Title: APZ42_030656 (C-type lectin domain-containing protein) in Daphnia magna

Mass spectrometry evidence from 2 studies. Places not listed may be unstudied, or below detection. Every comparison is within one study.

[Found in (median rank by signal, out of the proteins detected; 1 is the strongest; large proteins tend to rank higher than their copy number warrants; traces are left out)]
gut	rank 890 of 5000 (1 study)
whole organism	rank 930 of 2300 (1 study)
whole body	rank 1500 of 4400 (1 study)